**Proteome of the mouse lung, pooled across four adult ages (rows 1–360 of 7925)**

Mice aged 4, 8, 12 and 20 months were perfused with saline through the heart to clear blood, and whole lungs were collected. Their proteins were digested and quantified label-free by data-independent acquisition mass spectrometry. Samples from all four ages are combined to describe the adult lung.

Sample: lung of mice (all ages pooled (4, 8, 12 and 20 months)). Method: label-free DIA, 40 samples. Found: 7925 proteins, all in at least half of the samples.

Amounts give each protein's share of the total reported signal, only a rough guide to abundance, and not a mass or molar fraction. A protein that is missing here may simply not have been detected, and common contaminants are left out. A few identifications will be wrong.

  Hbb-bs (Beta-globin)	5.9%
  Hba (Hemoglobin subunit alpha)	4.8%
  Cbr2 (Carbonyl reductase [NADPH] 2)	4.1%
  Actb (Actin, cytoplasmic 1)	4.1%
  Scgb1a1 (Uteroglobin)	3.1%
  H2ax (Histone H2AX)	2.9%
  H4c1 (Histone H4)	2.2%
  Alb (Albumin)	2%
  H2bc18 (Histone H2B type 2-B)	1.6%
  H3c1/H3c2 (Histone H3.1)	1.6%
  Hba-a1 (Alpha globin 1)	1.3%
  Msn (Moesin)	0.83%
  Prdx6 (Peroxiredoxin-6)	0.82%
  Ager (Advanced glycosylation end product-specific receptor)	0.68%
  Eef1a1 (Elongation factor 1-alpha 1)	0.59%
  H2ac20/Hist2h2aa1 (Histone H2A type 2-C)	0.55%
  H1-2 (Histone H1.2)	0.53%
  H1-4 (Histone H1.4)	0.49%
  Tuba1c (Tubulin alpha-1C chain)	0.49%
  Tubb4b (Tubulin beta-4B chain)	0.46%
  Actg2 (Actin, gamma-enteric smooth muscle)	0.45%
  Ahnak (AHNAK nucleoprotein (desmoyokin))	0.45%
  Selenbp1 (Methanethiol oxidase)	0.43%
  Inmt (Indolethylamine N-methyltransferase)	0.42%
  Gstm1 (Glutathione S-transferase Mu 1)	0.41%
  Ppia (Peptidyl-prolyl cis-trans isomerase A)	0.4%
  Vim (Vimentin)	0.39%
  Aldh1a1 (Aldehyde dehydrogenase 1A1)	0.39%
  Gapdh (Glyceraldehyde-3-phosphate dehydrogenase)	0.39%
  Serpina1d (Alpha-1-antitrypsin 1-4)	0.38%
  Aldh2 (Aldehyde dehydrogenase, mitochondrial)	0.33%
  Anxa5 (Annexin A5)	0.32%
  Sod1 (Superoxide dismutase [Cu-Zn])	0.31%
  Sec14l3 (SEC14-like 3 (S. cerevisiae))	0.31%
  Tagln2 (Transgelin-2)	0.3%
  Sec14l2 (SEC14-like protein 2)	0.3%
  Ywhae (14-3-3 protein epsilon)	0.28%
  Slc25a5 (ADP/ATP translocase 2)	0.27%
  Pfn1 (Profilin-1)	0.27%
  Myl6 (Myosin light polypeptide 6)	0.26%
  Tf (Serotransferrin)	0.26%
  Cavin2 (Caveolae-associated protein 2)	0.25%
  Tpm1 (Tropomyosin alpha-1 chain)	0.24%
  Dpysl2 (Dihydropyrimidinase-related protein 2)	0.24%
  Tubb2a (Tubulin beta-2A chain)	0.24%
  Lyz2 (Lysozyme C-2)	0.23%
  Ces1d (Carboxylesterase 1D)	0.23%
  Atp5f1a (ATP synthase F(1) complex subunit alpha, mitochondrial)	0.23%
  Ywhaz (14-3-3 protein zeta/delta)	0.23%
  Mdh1 (Malate dehydrogenase, cytoplasmic)	0.22%
  S100a9 (Protein S100-A9)	0.22%
  Prdx1 (Peroxiredoxin-1)	0.21%
  Acta1 (Actin, alpha skeletal muscle)	0.2%
  Arhgdia (Rho GDP-dissociation inhibitor 1)	0.2%
  Ywhaq (14-3-3 protein theta)	0.19%
  Anxa2 (Annexin A2)	0.19%
  Tubb5 (Tubulin beta-5 chain)	0.19%
  Atp5f1b (ATP synthase F(1) complex catalytic subunit beta, mitochondrial)	0.19%
  Hspa8 (Heat shock cognate 71 kDa protein)	0.19%
  Gsta3 (Glutathione S-transferase A3)	0.19%
  Rps12 (Small ribosomal subunit protein eS12)	0.19%
  Crip2 (Cysteine-rich protein 2)	0.18%
  Cavin1 (Caveolae-associated protein 1)	0.18%
  Myl12b (Myosin regulatory light chain 12B)	0.18%
  Gstp1 (Glutathione S-transferase P 1)	0.18%
  Hsp90ab1 (Heat shock protein HSP 90-beta)	0.17%
  Plec (Plectin)	0.17%
  Ndufb8 (NADH dehydrogenase [ubiquinone] 1 beta subcomplex subunit 8, mitochondrial)	0.17%
  Mettl7a1 (Methyltransferase-like 7A1)	0.16%
  Hmgb1 (High mobility group protein B1)	0.16%
  Aqp1 (Aquaporin-1)	0.16%
  Sftpb (Pulmonary surfactant-associated protein B)	0.16%
  Clic5 (Chloride intracellular channel protein 5)	0.15%
  Hnrnpa2b1 (Heterogeneous nuclear ribonucleoproteins A2/B1)	0.15%
  Ehd2 (EH domain-containing protein 2)	0.15%
  Mdh2 (Malate dehydrogenase, mitochondrial)	0.15%
  Cd36 (Platelet glycoprotein 4)	0.15%
  Ldha (L-lactate dehydrogenase A chain)	0.14%
  Cav1 (Caveolin-1)	0.14%
  Gna13 (Guanine nucleotide-binding protein subunit alpha-13)	0.14%
  Tuba4a (Tubulin alpha-4A chain)	0.14%
  Cfl1 (Cofilin-1)	0.14%
  Pkm (Pyruvate kinase PKM)	0.13%
  Rhoa (Transforming protein RhoA)	0.13%
  H1-0 (Histone H1.0)	0.13%
  Rac1 (Ras-related C3 botulinum toxin substrate 1)	0.13%
  Mal2 (Protein MAL2)	0.13%
  Fmo2 (Dimethylaniline monooxygenase [N-oxide-forming] 2)	0.13%
  Anxa3 (Annexin A3)	0.13%
  Vcl (Vinculin)	0.12%
  Lcp1 (Plastin-2)	0.12%
  Fhl1 (Four and a half LIM domains protein 1)	0.12%
  Vat1 (Synaptic vesicle membrane protein VAT-1 homolog)	0.12%
  Nme1 (Nucleoside diphosphate kinase A)	0.12%
  Apoa1 (Apolipoprotein A-I)	0.12%
  H2ac4/H2ac6/H2ac7/… (Histone H2A type 1-B)	0.12%
  Dstn (Destrin)	0.12%
  Rap1b (Ras-related protein Rap-1b)	0.11%
  Cyp2f2 (Cytochrome P450 2F2)	0.11%
  Ehd4 (EH domain-containing protein 4)	0.11%
  Pdia3 (Protein disulfide-isomerase A3)	0.11%
  Myh9 (Myosin-9)	0.11%
  Txn (Thioredoxin)	0.11%
  Gprc5a (Retinoic acid-induced protein 3)	0.11%
  Gstm2 (Glutathione S-transferase Mu 2)	0.11%
  Cdc42 (Cell division control protein 42 homolog)	0.11%
  Lgals1 (Galectin-1)	0.11%
  Flna (Filamin-A)	0.1%
  Idh2 (Isocitrate dehydrogenase [NADP], mitochondrial)	0.1%
  Cox5a (Cytochrome c oxidase subunit 5A, mitochondrial)	0.1%
  Prdx2 (Peroxiredoxin-2)	0.1%
  Prdx5 (Peroxiredoxin-5, mitochondrial)	0.1%
  Sptbn1 (Spectrin beta chain, non-erythrocytic 1)	0.1%
  Aldoa (Fructose-bisphosphate aldolase A)	0.095%
  Myh6 (Myosin-6)	0.094%
  Gsn (Gelsolin)	0.094%
  Actn4 (Alpha-actinin-4)	0.094%
  Lmna (Prelamin-A/C)	0.094%
  S100a11 (Protein S100-A11)	0.092%
  Krt19 (Keratin, type I cytoskeletal 19)	0.092%
  Rab15 (Ras-related protein Rab-15)	0.091%
  Eno1 (Alpha-enolase)	0.09%
  Hspa5 (Endoplasmic reticulum chaperone BiP)	0.09%
  Mif (Macrophage migration inhibitory factor)	0.089%
  Tkt (Transketolase)	0.088%
  Gnai2 (Guanine nucleotide-binding protein G(i) subunit alpha-2)	0.088%
  Myl4 (Myosin light chain 4)	0.087%
  Slc25a4 (ADP/ATP translocase 1)	0.087%
  Acadl (Long-chain specific acyl-CoA dehydrogenase, mitochondrial)	0.085%
  Csrp1 (Cysteine and glycine-rich protein 1)	0.085%
  Anxa6 (Annexin A6)	0.084%
  Slc25a3 (Solute carrier family 25 member 3)	0.084%
  Calm1/Calm2/Calm3 (Calmodulin-1)	0.083%
  Itgb1 (Integrin beta-1)	0.083%
  Hopx (Homeodomain-only protein)	0.082%
  Ctsa (Lysosomal protective protein)	0.082%
  Mtco2 (Cytochrome c oxidase subunit 2)	0.082%
  Fkbp1a (Peptidyl-prolyl cis-trans isomerase FKBP1A)	0.082%
  Ighg2b (Immunoglobulin heavy constant gamma 2B)	0.081%
  Acaca (Acetyl-CoA carboxylase 1)	0.08%
  Serpina1a (Alpha-1-antitrypsin 1-1)	0.08%
  Myo1c (Unconventional myosin-Ic)	0.08%
  Pakap (Paralemmin A kinase anchor protein)	0.08%
  Tln1 (Talin-1)	0.08%
  Myh14 (Myosin-14)	0.08%
  Sptan1 (Spectrin alpha chain, non-erythrocytic 1)	0.079%
  Rab35 (Ras-related protein Rab-35)	0.079%
  Gnb1 (Guanine nucleotide-binding protein G(I)/G(S)/G(T) subunit beta-1)	0.079%
  Cltc (Clathrin heavy chain 1)	0.079%
  Cav2 (Caveolin-2)	0.079%
  Anxa1 (Annexin A1)	0.078%
  Eef2 (Elongation factor 2)	0.078%
  Acaa2 (3-ketoacyl-CoA thiolase, mitochondrial)	0.078%
  Hsp90b1 (Endoplasmin)	0.077%
  Gyg1 (Glycogenin-1)	0.077%
  S100a6 (Protein S100-A6)	0.076%
  Gsto1 (Glutathione S-transferase omega-1)	0.076%
  Psap (Prosaposin)	0.075%
  Adh1 (Alcohol dehydrogenase 1)	0.074%
  Ttr (Transthyretin)	0.074%
  Prx (Periaxin)	0.074%
  Gnb2 (Guanine nucleotide-binding protein G(I)/G(S)/G(T) subunit beta-2)	0.073%
  Park7 (Parkinson disease protein 7 homolog)	0.073%
  Hpx (Hemopexin)	0.072%
  Hspb1 (Heat shock protein beta-1)	0.072%
  Calr (Calreticulin)	0.072%
  Akr1b1 (Aldo-keto reductase family 1 member B1)	0.072%
  Atp5mf (ATP synthase F(0) complex subunit f, mitochondrial)	0.07%
  Mfap4 (Microfibril-associated glycoprotein 4)	0.07%
  Mgst1 (Microsomal glutathione S-transferase 1)	0.069%
  Dynll2 (Dynein light chain 2, cytoplasmic)	0.069%
  Tpi1 (Triosephosphate isomerase)	0.068%
  Hnrnpu (Heterogeneous nuclear ribonucleoprotein U)	0.068%
  Ighg2c (Immunoglobulin heavy constant gamma 2C)	0.068%
  Eno3 (Beta-enolase)	0.067%
  P4hb (Protein disulfide-isomerase)	0.067%
  Bcam (Basal cell adhesion molecule)	0.066%
  Hadh (Hydroxyacyl-coenzyme A dehydrogenase, mitochondrial)	0.066%
  Ca2 (Carbonic anhydrase 2)	0.065%
  Bgn (Biglycan)	0.065%
  Hsp90aa1 (Heat shock protein HSP 90-alpha)	0.064%
  Hint1 (Adenosine 5'-monophosphoramidase HINT1)	0.064%
  Rps8 (Small ribosomal subunit protein eS8)	0.063%
  Krt8 (Keratin, type II cytoskeletal 8)	0.063%
  Cyp2b10 (Cytochrome P450 2B10)	0.063%
  Etfb (Electron transfer flavoprotein subunit beta)	0.063%
  Serpinb6 (Serpin B6)	0.063%
  Arf2 (ADP-ribosylation factor 2)	0.062%
  Gpx1 (Glutathione peroxidase 1)	0.062%
  Anxa4 (Annexin A4)	0.061%
  Nutf2 (Nuclear transport factor 2)	0.061%
  Wdr1 (WD repeat-containing protein 1)	0.061%
  Ran (GTP-binding nuclear protein Ran)	0.061%
  Fabp5 (Fatty acid-binding protein 5)	0.061%
  Thbd (Thrombomodulin)	0.06%
  Rplp1 (Large ribosomal subunit protein P1)	0.06%
  Hnrnpa3 (Heterogeneous nuclear ribonucleoprotein A3)	0.06%
  Fmo1 (Flavin-containing monooxygenase 1)	0.059%
  Lum (Lumican)	0.059%
  Hspe1 (10 kDa heat shock protein, mitochondrial)	0.059%
  Serpina3k (Serine protease inhibitor A3K)	0.059%
  Tns1 (Tensin 1)	0.059%
  Srsf3 (Serine/arginine-rich splicing factor 3)	0.059%
  Sod2 (Superoxide dismutase [Mn], mitochondrial)	0.058%
  Clic4 (Chloride intracellular channel protein 4)	0.058%
  Rsu1 (Ras suppressor protein 1)	0.058%
  Ptges3 (Prostaglandin E synthase 3)	0.058%
  Ehd1 (EH domain-containing protein 1)	0.058%
  Zyx (Zyxin)	0.057%
  Gdi2 (Rab GDP dissociation inhibitor beta)	0.057%
  Aco2 (Aconitate hydratase, mitochondrial)	0.056%
  Cyb5r3 (NADH-cytochrome b5 reductase 3)	0.056%
  Hspd1 (60 kDa heat shock protein, mitochondrial)	0.056%
  Cs (Citrate synthase, mitochondrial)	0.056%
  Got2 (Aspartate aminotransferase, mitochondrial)	0.055%
  Vdac2 (Non-selective voltage-gated ion channel VDAC2)	0.055%
  Cycs (Cytochrome c, somatic)	0.055%
  Eif4a1 (Eukaryotic initiation factor 4A-I)	0.055%
  Cap1 (Adenylyl cyclase-associated protein 1)	0.054%
  Ace (Angiotensin-converting enzyme)	0.054%
  Pebp1 (Phosphatidylethanolamine-binding protein 1)	0.054%
  Ngp (Neutrophilic granule protein)	0.054%
  Fabp3 (Fatty acid-binding protein, heart)	0.054%
  Tagln (Transgelin)	0.054%
  Tspan8 (Tetraspanin-8)	0.054%
  Icam1 (Intercellular adhesion molecule 1)	0.053%
  Eif5a (Eukaryotic translation initiation factor 5A-1)	0.053%
  Atp1a1 (Sodium/potassium-transporting ATPase subunit alpha-1)	0.053%
  Hadha (Trifunctional enzyme subunit alpha, mitochondrial)	0.053%
  Sh3bgrl3 (SH3 domain-binding glutamic acid-rich-like protein 3)	0.053%
  Macroh2a1 (Core histone macro-H2A.1)	0.053%
  Ldhb (L-lactate dehydrogenase B chain)	0.053%
  Pgd (6-phosphogluconate dehydrogenase, decarboxylating)	0.052%
  Anp32a (Acidic leucine-rich nuclear phosphoprotein 32 family member A)	0.052%
  Ilk (Scaffold protein ILK)	0.052%
  Rps18 (Small ribosomal subunit protein uS13)	0.052%
  Ckb (Creatine kinase B-type)	0.052%
  Capn2 (Calpain-2 catalytic subunit)	0.052%
  Ftl1 (Ferritin light chain 1)	0.052%
  Hnrnpk (Heterogeneous nuclear ribonucleoprotein K)	0.052%
  Rpl35a (Large ribosomal subunit protein eL33)	0.051%
  Pgam1 (Phosphoglycerate mutase 1)	0.051%
  Tpm3 (Tropomyosin alpha-3 chain)	0.051%
  Psme1 (Proteasome activator complex subunit 1)	0.051%
  Ephx1 (Epoxide hydrolase 1)	0.051%
  Ca3 (Carbonic anhydrase 3)	0.051%
  Rpsa (Small ribosomal subunit protein uS2)	0.05%
  Pdia6 (Protein disulfide-isomerase A6)	0.05%
  Cyp4b1 (Cytochrome P450 4B1)	0.05%
  Psma1 (Proteasome subunit alpha type-1)	0.05%
  Cox4i1 (Cytochrome c oxidase subunit 4 isoform 1, mitochondrial)	0.05%
  Por (NADPH--cytochrome P450 reductase)	0.05%
  Rps9 (Small ribosomal subunit protein uS4)	0.05%
  Pgk1 (Phosphoglycerate kinase 1)	0.049%
  Fasn (Fatty acid synthase)	0.049%
  Dpep1 (Dipeptidase 1)	0.049%
  Taldo1 (Transaldolase)	0.049%
  Ndufa4 (Cytochrome c oxidase subunit NDUFA4)	0.049%
  Ddt (D-dopachrome decarboxylase)	0.049%
  Pzp (Pregnancy zone protein)	0.048%
  Vcp (Transitional endoplasmic reticulum ATPase)	0.048%
  Rab11b (Ras-related protein Rab-11B)	0.048%
  H2-D1 (H-2 class I histocompatibility antigen, D-B alpha chain)	0.048%
  Krt7 (Keratin, type II cytoskeletal 7)	0.048%
  Coro1a (Coronin-1A)	0.047%
  Cox6b1 (Cytochrome c oxidase subunit 6B1)	0.047%
  Arpc4 (Actin-related protein 2/3 complex subunit 4)	0.047%
  Arpc3 (Actin-related protein 2/3 complex subunit 3)	0.047%
  Fth1 (Ferritin heavy chain)	0.047%
  Rps4x (Small ribosomal subunit protein eS4)	0.047%
  Mapk1 (Mitogen-activated protein kinase 1)	0.047%
  Gng5 (Guanine nucleotide-binding protein G(I)/G(S)/G(O) subunit gamma-5)	0.046%
  Rps25 (Small ribosomal subunit protein eS25)	0.046%
  Cox6c (Cytochrome c oxidase subunit 6C)	0.046%
  Abcb6 (ATP-binding cassette sub-family B member 6)	0.046%
  Atp2a2 (Sarcoplasmic/endoplasmic reticulum calcium ATPase 2)	0.046%
  Sri (Sorcin)	0.046%
  Pcbp1 (Poly(rC)-binding protein 1)	0.046%
  Rps7 (Small ribosomal subunit protein eS7)	0.046%
  Ppbp (Chemokine subfamily B Cys-X-Cys)	0.046%
  Ezr (Ezrin)	0.045%
  Hsd11b1 (11-beta-hydroxysteroid dehydrogenase 1)	0.045%
  Blvrb (Flavin reductase (NADPH))	0.045%
  Vdac1 (Non-selective voltage-gated ion channel VDAC1)	0.045%
  Ctsd (Cathepsin D)	0.045%
  Uqcrc1 (Cytochrome b-c1 complex subunit 1, mitochondrial)	0.044%
  Tppp3 (Tubulin polymerization-promoting protein family member 3)	0.044%
  Rps3 (Small ribosomal subunit protein uS3)	0.044%
  Gpx3 (Glutathione peroxidase 3)	0.044%
  Tpm4 (Tropomyosin alpha-4 chain)	0.044%
  Des (Desmin)	0.044%
  Uba1 (Ubiquitin-like modifier-activating enzyme 1)	0.043%
  Myh11 (Myosin-11)	0.043%
  Rpl3 (Large ribosomal subunit protein uL3)	0.043%
  Etfa (Electron transfer flavoprotein subunit alpha, mitochondrial)	0.043%
  Atp5po (ATP synthase peripheral stalk subunit OSCP, mitochondrial)	0.043%
  Hnrnpd (Heterogeneous nuclear ribonucleoprotein D0)	0.043%
  Gstt1 (Glutathione S-transferase theta-1)	0.043%
  Cat (Catalase)	0.043%
  Rtn4 (Reticulon-4)	0.042%
  Rras (Ras-related protein R-Ras)	0.042%
  Iqgap1 (Ras GTPase-activating-like protein IQGAP1)	0.042%
  S100a10 (Protein S100-A10)	0.042%
  Prdx3 (Thioredoxin-dependent peroxide reductase, mitochondrial)	0.042%
  Gpi (Glucose-6-phosphate isomerase)	0.042%
  Gsta4 (Glutathione S-transferase A4)	0.042%
  Rpl6 (Large ribosomal subunit protein eL6)	0.042%
  Rps26 (Small ribosomal subunit protein eS26)	0.042%
  Capns1 (Calpain small subunit 1)	0.042%
  Septin11 (Septin-11)	0.042%
  H2az1/H2az2 (Histone H2A.Z)	0.042%
  Rpl14 (Large ribosomal subunit protein eL14)	0.041%
  Sftpa1 (Pulmonary surfactant-associated protein A)	0.041%
  Ahsg (Alpha-2-HS-glycoprotein)	0.041%
  B2m (Beta-2-microglobulin)	0.041%
  Glud1 (Glutamate dehydrogenase 1, mitochondrial)	0.041%
  Pygb (Glycogen phosphorylase, brain form)	0.041%
  Rpl22 (Large ribosomal subunit protein eL22)	0.041%
  Ube2v2 (Ubiquitin-conjugating enzyme E2 variant 2)	0.04%
  Lims1 (LIM and senescent cell antigen-like-containing domain protein 1)	0.04%
  Clic1 (Chloride intracellular channel protein 1)	0.04%
  Lasp1 (LIM and SH3 domain protein 1)	0.04%
  Igkc (Immunoglobulin kappa constant)	0.04%
  Hadhb (Trifunctional enzyme subunit beta, mitochondrial)	0.039%
  Rpl27a (Large ribosomal subunit protein uL15)	0.039%
  Rpl18 (Large ribosomal subunit protein eL18)	0.039%
  Dlat (Dihydrolipoyllysine-residue acetyltransferase component of pyruvate dehydrogenase complex, mitochondrial)	0.039%
  S100a8 (Protein S100-A8)	0.039%
  Idh1 (Isocitrate dehydrogenase [NADP] cytoplasmic)	0.039%
  Fbn1 (Fibrillin-1)	0.039%
  Serpinh1 (Serpin H1)	0.039%
  Crip1 (Cysteine-rich protein 1)	0.039%
  Rpl12 (Large ribosomal subunit protein uL11)	0.038%
  Pcbp2 (Poly(rC)-binding protein 2)	0.038%
  Rps15a (Small ribosomal subunit protein uS8)	0.038%
  Atp5pd (ATP synthase peripheral stalk subunit d, mitochondrial)	0.038%
  Atp5f1d (ATP synthase F(1) complex subunit delta, mitochondrial)	0.038%
  Tst (Thiosulfate sulfurtransferase)	0.038%
  Ctnna1 (Catenin alpha-1)	0.038%
  Hmgb2 (High mobility group protein B2)	0.038%
  Cyb5a (Cytochrome b5)	0.038%
  Rps21 (Small ribosomal subunit protein eS21)	0.038%
  Prelp (Prolargin)	0.038%
  Rab1b (Ras-related protein Rab-1B)	0.038%
  Ppp2r1a (Serine/threonine-protein phosphatase 2A 65 kDa regulatory subunit A alpha isoform)	0.038%
  F11r (Junctional adhesion molecule A)	0.038%
  Rps6 (Small ribosomal subunit protein eS6)	0.038%
  Myh13 (Myosin, heavy polypeptide 13, skeletal muscle)	0.038%
  Scp2 (Sterol carrier protein 2)	0.038%
  Dlst (Dihydrolipoyllysine-residue succinyltransferase component of 2-oxoglutarate dehydrogenase complex, mitochondrial)	0.038%
  Rps3a (Small ribosomal subunit protein eS1)	0.038%
  Rtn3 (Reticulon-3)	0.037%
  Anxa11 (Annexin A11)	0.037%
  Nme2 (Nucleoside diphosphate kinase B)	0.037%
  Sbds (Ribosome maturation protein SBDS)	0.037%
  Col4a2 (Collagen alpha-2(IV) chain)	0.037%
  Rpl28 (Large ribosomal subunit protein eL28)	0.037%
  Rps14 (Small ribosomal subunit protein uS11)	0.037%
  Aldh6a1 (Methylmalonate-semialdehyde/malonate-semialdehyde dehydrogenase [acylating], mitochondrial)	0.037%
  Arpc5 (Actin-related protein 2/3 complex subunit 5)	0.037%

Hemoglobin alpha and beta chains lead the ranking even though the lungs were perfused, so residual blood contributes substantially in this richly vascular organ. Airway and alveolar markers are clearly present. These include uteroglobin (Scgb1a1) from club cells, the type I alveolar cell receptor Ager, and the lung-abundant carbonyl reductase Cbr2.